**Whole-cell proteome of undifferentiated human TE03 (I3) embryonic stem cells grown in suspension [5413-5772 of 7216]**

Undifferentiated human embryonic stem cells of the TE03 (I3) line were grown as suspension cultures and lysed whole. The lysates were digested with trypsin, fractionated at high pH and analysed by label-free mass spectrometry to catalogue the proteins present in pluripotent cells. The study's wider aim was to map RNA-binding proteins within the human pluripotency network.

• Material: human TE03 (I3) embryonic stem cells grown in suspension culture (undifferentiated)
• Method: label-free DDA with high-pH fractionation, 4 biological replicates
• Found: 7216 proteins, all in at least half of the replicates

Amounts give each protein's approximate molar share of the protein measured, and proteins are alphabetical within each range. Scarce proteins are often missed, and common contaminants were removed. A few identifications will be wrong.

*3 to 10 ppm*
• ABI2 – Abl interactor 2
• ABITRAM – Protein Abitram
• ADSS1 – Adenylosuccinate synthetase isozyme 1
• AFF4 – AF4/FMR2 family member 4
• AGMAT – Guanidino acid hydrolase, mitochondrial
• AKR1C3/AKR1C1/AKR1C4 – Aldo-keto reductase family 1 member C3
• AP4E1 – AP-4 complex subunit epsilon-1
• AP5M1 – AP-5 complex subunit mu-1
• AP5Z1 – AP-5 complex subunit zeta-1
• ARAP3 – Arf-GAP with Rho-GAP domain, ANK repeat and PH domain-containing protein 3
• ARHGAP42 – Rho GTPase-activating protein 42
• ARHGEF10L – Rho guanine nucleotide exchange factor 10-like protein
• ARNT – Aryl hydrocarbon receptor nuclear translocator
• ATAD5 – ATPase family AAA domain-containing protein 5
• ATP13A3 – Polyamine-transporting ATPase 13A3
• B3GNT2 – N-acetyllactosaminide beta-1,3-N-acetylglucosaminyltransferase 2
• BACH1 – Transcription regulator protein BACH1
• BAD – Bcl2-associated agonist of cell death
• BAZ1A – Bromodomain adjacent to zinc finger domain protein 1A
• BICRA – BRD4-interacting chromatin-remodeling complex-associated protein
• BLTP2 – Bridge-like lipid transfer protein family member 2
• BLTP3B – Bridge-like lipid transfer protein family member 3B
• BRMS1L – Breast cancer metastasis-suppressor 1-like protein
• C2CD2 – C2 domain-containing protein 2
• CACTIN – Splicing factor Cactin
• CAMKK2 – Calcium/calmodulin-dependent protein kinase kinase 2
• CAMSAP3 – Calmodulin-regulated spectrin-associated protein 3
• CARD19 – Caspase recruitment domain-containing protein 19
• CARS
• CCDC93 – Coiled-coil domain-containing protein 93
• CCNY – Cyclin-Y
• CD99
• CDC7 – Cell division cycle 7-related protein kinase
• CDCA2 – Cell division cycle-associated protein 2
• CDK13 – Cyclin-dependent kinase 13
• CENPS – Centromere protein S
• CEP44 – Centrosomal protein of 44 kDa
• CEP57 – Centrosomal protein of 57 kDa
• CHD7 – Chromodomain-helicase-DNA-binding protein 7
• CHGA – Chromogranin-A
• CHKB – Choline/ethanolamine kinase
• CHPF – Chondroitin sulfate synthase 2
• CLIC6 – Chloride intracellular channel protein 6
• CRYBG1 – Beta/gamma crystallin domain-containing protein 1
• DCUN1D3 – DCN1-like protein 3
• DDX55 – ATP-dependent RNA helicase DDX55
• DHX40 – Probable ATP-dependent RNA helicase DHX40
• DIP2B – Disco-interacting protein 2 homolog B
• DNAAF2 – Protein kintoun
• DNAJB2 – DnaJ homolog subfamily B member 2
• DNAJC15 – DnaJ homolog subfamily C member 15
• DPH1 – 2-(3-amino-3-carboxypropyl)histidine synthase subunit 1
• DTX3 – Probable E3 ubiquitin-protein ligase DTX3
• DVL2 – Segment polarity protein dishevelled homolog DVL-2
• DYM – Dymeclin
• EBAG9 – Receptor-binding cancer antigen expressed on SiSo cells
• EDARADD – Ectodysplasin-A receptor-associated adapter protein
• EDRF1 – Erythroid differentiation-related factor 1
• EEF2K – Eukaryotic elongation factor 2 kinase
• EHD1 – EH domain-containing protein 1
• EIF4ENIF1 – Eukaryotic translation initiation factor 4E transporter
• ELK1 – ETS domain-containing protein Elk-1
• ENTPD6 – Ectonucleoside triphosphate diphosphohydrolase 6
• EOGT – EGF domain-specific O-linked N-acetylglucosamine transferase
• ERCC1 – DNA excision repair protein ERCC-1
• ERCC3 – General transcription and DNA repair factor IIH helicase/translocase subunit XPB
• ERGIC2 – Endoplasmic reticulum-Golgi intermediate compartment protein 2
• ERICH1 – Glutamate-rich protein 1
• FAM221A – Protein FAM221A
• FAM234A – Protein FAM234A
• FAM83D – Protein FAM83D
• FANCF – Fanconi anemia group F protein
• FANCG – Fanconi anemia group G protein
• FBXL6 – F-box/LRR-repeat protein 6
• FKBP15 – FK506-binding protein 15
• FKRP – Ribitol 5-phosphate transferase FKRP
• FN1 – Fibronectin
• FOXP1 – Forkhead box protein P1
• FPGS – Folylpolyglutamate synthase, mitochondrial
• FPGT – Fucose-1-phosphate guanylyltransferase
• FRAT2 – GSK-3-binding protein FRAT2
• FUT11 – GDP-fucose protein O-fucosyltransferase 4
• GALNS – N-acetylgalactosamine-6-sulfatase
• GCC1 – GRIP and coiled-coil domain-containing protein 1
• GIT2 – ARF GTPase-activating protein GIT2
• GLIPR2 – Golgi-associated plant pathogenesis-related protein 1
• GPATCH1 – G patch domain-containing protein 1
• GPATCH8 – G patch domain-containing protein 8
• GPBP1 – Vasculin
• GPC1 – Glypican-1
• GPS2/SLFN12 – G protein pathway suppressor 2
• GRAMD1C – Protein Aster-C
• GRB10 – Growth factor receptor-bound protein 10
• GSTA4 – Glutathione S-transferase A4
• GTPBP8 – GTP-binding protein 8
• GUF1 – Translation factor GUF1, mitochondrial
• GXYLT1 – Glucoside xylosyltransferase 1
• H1-4 – Histone H1.4
• HAUS3 – HAUS augmin-like complex subunit 3
• HDAC3 – Histone deacetylase 3
• HDHD3 – Haloacid dehalogenase-like hydrolase domain-containing protein 3
• HLCS – Biotin--protein ligase
• HPS6 – BLOC-2 complex member HPS6
• HSPG2 – Basement membrane-specific heparan sulfate proteoglycan core protein
• HTRA2 – Serine protease HTRA2, mitochondrial
• HVCN1 – Voltage-gated hydrogen channel 1
• IFIT5 – Interferon-induced protein with tetratricopeptide repeats 5
• IFT22 – Intraflagellar transport protein 22 homolog
• ING5 – Inhibitor of growth protein 5
• INTS6 – Integrator complex subunit 6
• IQGAP3 – Ras GTPase-activating-like protein IQGAP3
• IRAK1 – Interleukin-1 receptor-associated kinase 1
• ISG20L2 – Interferon-stimulated 20 kDa exonuclease-like 2
• ITGB3BP – Centromere protein R
• JADE1 – Protein Jade-1
• JADE2 – E3 ubiquitin-protein ligase Jade-2
• KHDC4 – KH homology domain-containing protein 4
• KIAA1958 – Uncharacterized protein KIAA1958
• KIF14 – Kinesin-like protein KIF14
• KIF18B – Kinesin-like protein KIF18B
• KIF3C – Kinesin-like protein KIF3C
• KIF5A – Kinesin heavy chain isoform 5A
• KLHL4 – Kelch-like protein 4
• LIMK1 – LIM domain kinase 1
• LIN37 – Protein lin-37 homolog
• LMBR1 – Limb region 1 protein homolog
• LOC728743 – C2H2-type domain-containing protein
• LRRC1 – Leucine-rich repeat-containing protein 1
• MALT1 – Mucosa-associated lymphoid tissue lymphoma translocation protein 1
• MAN1A2 – Mannosyl-oligosaccharide 1,2-alpha-mannosidase IB
• MAN1C1 – Mannosyl-oligosaccharide 1,2-alpha-mannosidase IC
• MAP7D1 – MAP7 domain-containing protein 1
• MAPDA – N6-Methyl-AMP deaminase
• MCRIP2 – MAPK regulated corepressor interacting protein 2
• MEAK7 – MTOR-associated protein MEAK7
• MED23 – Mediator of RNA polymerase II transcription subunit 23
• MEGF10 – Multiple epidermal growth factor-like domains protein 10
• MFSD3 – Major facilitator superfamily domain-containing protein 3
• MGAT2 – Alpha-1,6-mannosyl-glycoprotein 2-beta-N-acetylglucosaminyltransferase
• MICAL3 – [F-actin]-monooxygenase MICAL3
• MLLT10 – Protein AF-10
• MOB3A – MOB kinase activator 3A
• MPDZ – Multiple PDZ domain protein
• MPPED2/MPPED1 – Metallophosphoesterase MPPED2
• MSL2 – E3 ubiquitin-protein ligase MSL2
• MTNAP1 – Mitochondrial nucleoid-associated protein 1
• MXRA8 – Matrix remodeling-associated protein 8
• MYLK – Myosin light chain kinase, smooth muscle
• MYO10 – Unconventional myosin-X
• MYO18A – Unconventional myosin-XVIIIa
• N4BP3 – NEDD4-binding protein 3
• NAPB – Beta-soluble NSF attachment protein
• NAV1 – Neuron navigator 1
• NDUFAF5 – Arginine-hydroxylase NDUFAF5, mitochondrial
• NEK3 – Serine/threonine-protein kinase Nek3
• NEK7 – Serine/threonine-protein kinase Nek7
• NEPRO – Nucleolus and neural progenitor protein
• NIBAN1 – Protein Niban 1
• NR2C2 – Nuclear receptor subfamily 2 group C member 2
• NSD1 – Histone-lysine N-methyltransferase, H3 lysine-36 specific
• NTAN1 – Protein N-terminal asparagine amidohydrolase
• NUFIP1 – FMR1-interacting protein NUFIP1
• ORC1 – Origin recognition complex subunit 1
• OSBPL2 – Oxysterol-binding protein-related protein 2
• OVCA2 – Esterase OVCA2
• P4HA2 – Prolyl 4-hydroxylase subunit alpha-2
• PCMTD2 – Protein-L-isoaspartate O-methyltransferase domain-containing protein 2
• PDCD7 – Programmed cell death protein 7
• PGAP2 – Acyltransferase PGAP2
• PGGHG – Protein-glucosylgalactosylhydroxylysine glucosidase
• PHETA2 – Sesquipedalian-2
• PHF3 – PHD finger protein 3
• PHKA2 – Phosphorylase b kinase regulatory subunit alpha, liver isoform
• PHLDB2 – Pleckstrin homology-like domain family B member 2
• PHLPP1 – PH domain leucine-rich repeat-containing protein phosphatase 1
• PHRF1 – PHD and RING finger domain-containing protein 1
• PIAS2 – E3 SUMO-protein ligase PIAS2
• PIGW – Glucosaminyl-phosphatidylinositol-acyltransferase PIGW
• PIK3R1 – Phosphatidylinositol 3-kinase regulatory subunit alpha
• PJA1 – E3 ubiquitin-protein ligase Praja-1
• PKP4 – Plakophilin-4
• PMEL – Melanocyte protein PMEL
• PNPLA8 – Calcium-independent phospholipase A2-gamma
• POC1A – POC1 centriolar protein homolog A
• POLR3H – DNA-directed RNA polymerase III subunit RPC8
• PPP1R3D – Protein phosphatase 1 regulatory subunit 3D
• PPP4R3B – Serine/threonine-protein phosphatase 4 regulatory subunit 3B
• PPP6R2 – Serine/threonine-protein phosphatase 6 regulatory subunit 2
• PRKRIP1 – PRKR-interacting protein 1
• PRMT9 – Protein arginine N-methyltransferase 9
• PROSER1 – Proline and serine-rich protein 1
• PRR12 – Proline-rich protein 12
• PTDSS1 – Phosphatidylserine synthase 1
• PTPN13 – Tyrosine-protein phosphatase non-receptor type 13
• PWWP2A – PWWP domain-containing protein 2A
• PYGO2 – Pygopus homolog 2
• RALGAPA1 – Ral GTPase-activating protein subunit alpha-1
• RASSF8 – Ras association domain-containing protein 8
• RBM19 – Probable RNA-binding protein 19
• RBM46 – Probable RNA-binding protein 46
• RCN3 – Reticulocalbin-3
• RIOX2 – Ribosomal oxygenase 2
• RNF121 – E3 ubiquitin ligase RNF121
• RNF187 – E3 ubiquitin-protein ligase RNF187
• RNF31 – E3 ubiquitin-protein ligase RNF31
• RPS6KA3 – Ribosomal protein S6 kinase alpha-3
• RSAD1 – Radical S-adenosyl methionine domain-containing protein 1, mitochondrial
• RSBN1 – Lysine-specific demethylase 9
• RSRC1 – Serine/Arginine-related protein 53
• S100A16 – Protein S100-A16
• SAC3D1 – SAC3 domain-containing protein 1
• SDC1 – Syndecan-1
• SELENOO – Protein adenylyltransferase SelO, mitochondrial
• SERPINE2 – Glia-derived nexin
• SERPINF1 – Pigment epithelium-derived factor
• SGF29 – SAGA-associated factor 29
• SGPP1 – Sphingosine-1-phosphate phosphatase 1
• SH3BP5L – SH3 domain-binding protein 5-like
• SHKBP1 – SH3KBP1-binding protein 1
• SIKE1 – Suppressor of IKBKE 1
• SKIL – Ski-like protein
• SLC15A4 – Solute carrier family 15 member 4
• SLC19A1 – Reduced folate transporter
• SLC25A25/SLC25A23 – Mitochondrial adenyl nucleotide antiporter SLC25A25
• SLC30A1 – Proton-coupled zinc antiporter SLC30A1
• SNX11 – Sorting nexin-11
• SNX24 – Sorting nexin-24
• SNX30 – Sorting nexin-30
• SOX13 – Transcription factor SOX-13
• SPATA20 – Spermatogenesis-associated protein 20
• SPPL2B – Signal peptide peptidase-like 2B
• SPTY2D1 – Protein SPT2 homolog
• STAG1 – Cohesin subunit SA-1
• STON1 – Stonin-1
• SUGCT – Succinyl-CoA:glutarate CoA-transferase
• SUOX – Sulfite oxidase, mitochondrial
• SUZ12 – Polycomb protein SUZ12
• SYN1 – Synapsin-1
• SYNRG – Synergin gamma
• SYT1 – Synaptotagmin-1
• SYT11 – Synaptotagmin-11
• TAB2 – TGF-beta-activated kinase 1 and MAP3K7-binding protein 2
• TAF2 – Transcription initiation factor TFIID subunit 2
• TAF3 – Transcription initiation factor TFIID subunit 3
• TANGO6 – Transport and Golgi organization protein 6 homolog
• TASOR – Protein TASOR
• TAX1BP1 – Tax1-binding protein 1
• TBC1D1 – TBC1 domain family member 1
• TBC1D10B – TBC1 domain family member 10B
• TBC1D22A – TBC1 domain family member 22A
• TCEA2 – Transcription elongation factor A protein 2
• TEX264 – Testis-expressed protein 264
• THEMIS2 – Protein THEMIS2
• TLCD1 – TLC domain-containing protein 1
• TMEM161B – Transmembrane protein 161B
• TNIK – TRAF2 and NCK-interacting protein kinase
• TNRC6B – Trinucleotide repeat-containing gene 6B protein
• TOR4A – Torsin-4A
• TPBG – Trophoblast glycoprotein
• TRAFD1 – TRAF-type zinc finger domain-containing protein 1
• TRIM11 – E3 ubiquitin-protein ligase TRIM11
• TRIM21 – E3 ubiquitin-protein ligase TRIM21
• TRIM38 – E3 ubiquitin-protein ligase TRIM38
• TSC1 – Hamartin
• TSEN34 – tRNA-splicing endonuclease subunit Sen34
• TUBGCP4 – Gamma-tubulin complex component 4
• TUT4 – Terminal uridylyltransferase 4
• TYRO3 – Tyrosine-protein kinase receptor TYRO3
• UBN2 – Ubinuclein-2
• UBP1 – Upstream-binding protein 1
• USE1 – Vesicle transport protein USE1
• USP16 – Ubiquitin carboxyl-terminal hydrolase 16
• USP36 – Ubiquitin carboxyl-terminal hydrolase 36
• USP4 – Ubiquitin carboxyl-terminal hydrolase 4
• USP42 – Ubiquitin carboxyl-terminal hydrolase 42
• VCPKMT – Protein N-lysine methyltransferase METTL21D
• VEZF1 – Vascular endothelial zinc finger 1
• VPS13C – Intermembrane lipid transfer protein VPS13C
• WDCP – WD repeat and coiled-coil-containing protein
• WDFY3 – WD repeat and FYVE domain-containing protein 3
• WDR62 – WD repeat-containing protein 62
• WDR64 – WD repeat-containing protein 64
• WRAP53 – Telomerase Cajal body protein 1
• YJU2 – Splicing factor YJU2
• ZBTB39 – Zinc finger and BTB domain-containing protein 39
• ZC3H10 – Zinc finger CCCH domain-containing protein 10
• ZFC3H1 – Zinc finger C3H1 domain-containing protein
• ZFP36L2 – mRNA decay activator protein ZFP36L2
• ZFP91 – E3 ubiquitin-protein ligase ZFP91
• ZNF320 – Zinc finger protein 320
• ZNF35 – Zinc finger protein 35
• ZNF423 – Zinc finger protein 423
• ZNF770 – Zinc finger protein 770
• ZYG11B – Protein zyg-11 homolog B

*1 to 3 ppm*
• ACD – Adrenocortical dysplasia protein homolog
• AGAP1 – Arf-GAP with GTPase, ANK repeat and PH domain-containing protein 1
• AMFR – E3 ubiquitin-protein ligase AMFR
• ATG13 – Autophagy-related protein 13
• B3GALT5 – Beta-1,3-galactosyltransferase 5
• CCND1 – G1/S-specific cyclin-D1
• CLIP2 – CAP-Gly domain-containing linker protein 2
• COMMD5 – COMM domain-containing protein 5
• DDX25 – ATP-dependent RNA helicase DDX25
• EHBP1 – EH domain-binding protein 1
• ENO3 – Beta-enolase
• ERCC6 – DNA excision repair protein ERCC-6
• EXTL3 – Exostosin-like 3
• FBXL19 – F-box/LRR-repeat protein 19
• FIZ1 – Flt3-interacting zinc finger protein 1
• GTPBP2 – GTP-binding protein 2
• HELB – DNA helicase B
• IGFBP4 – Insulin-like growth factor-binding protein 4
• INO80 – Chromatin-remodeling ATPase INO80
• KANSL2 – KAT8 regulatory NSL complex subunit 2
• L3HYPDH – Trans-3-hydroxy-L-proline dehydratase
• LIN9 – Protein lin-9 homolog
• LRRC8B – Volume-regulated anion channel subunit LRRC8B
• MAP4K2 – Mitogen-activated protein kinase kinase kinase kinase 2
• MAP7D3 – MAP7 domain-containing protein 3
• MBLAC2 – Acyl-coenzyme A thioesterase MBLAC2
• MON1B – Vacuolar fusion protein MON1 homolog B
• MRTFA – Myocardin-related transcription factor A
• NCOA2 – Nuclear receptor coactivator 2
• NHLRC3 – NHL repeat-containing protein 3
• NOM1 – Nucleolar MIF4G domain-containing protein 1
• OGFOD3 – 2-oxoglutarate and iron-dependent oxygenase domain-containing protein 3
• PACS1 – Phosphofurin acidic cluster sorting protein 1
• PALM – Paralemmin-1
• PANK2 – Pantothenate kinase 2, mitochondrial
• PDZD4 – PDZ domain-containing protein 4
• PHF2 – Lysine-specific demethylase PHF2
• PMS2 – Mismatch repair endonuclease PMS2
• POMGNT1 – Protein O-linked-mannose beta-1,2-N-acetylglucosaminyltransferase 1
• PPP1R1B – Protein phosphatase 1 regulatory subunit 1B
• PPP2R3C – Serine/threonine-protein phosphatase 2A regulatory subunit B'' subunit gamma
• PRRX2/PRRX1 – Paired mesoderm homeobox protein 2
• PUS3 – tRNA pseudouridine(38/39) synthase
• RICTOR – Rapamycin-insensitive companion of mTOR
• RNF34 – E3 ubiquitin-protein ligase RNF34
• SAV1 – Protein salvador homolog 1
• SCAP – Sterol regulatory element-binding protein cleavage-activating protein
• SCYL3 – Protein-associating with the carboxyl-terminal domain of ezrin
• SESN2 – Sestrin-2
• SESTD1 – SEC14 domain and spectrin repeat-containing protein 1
• SIRT6 – NAD-dependent protein deacylase sirtuin-6
• SMG7 – Nonsense-mediated mRNA decay factor SMG7
• SPATS2 – Spermatogenesis-associated serine-rich protein 2
• SRCIN1 – SRC kinase signaling inhibitor 1
• SYVN1 – E3 ubiquitin-protein ligase synoviolin
• TAF1D – TATA box-binding protein-associated factor RNA polymerase I subunit D
• TAGLN3 – Transgelin-3
• TAPT1 – Transmembrane anterior posterior transformation protein 1 homolog
• TENM3 – Teneurin-3
• TMEM87B – Transmembrane protein 87B
• TRIOBP – TRIO and F-actin-binding protein
• UBXN2B – UBX domain-containing protein 2B
• USP3 – Ubiquitin carboxyl-terminal hydrolase 3
• UST – Uronyl 2-sulfotransferase
• WIPF2 – WAS/WASL-interacting protein family member 2
• ZNF512B – Zinc finger protein 512B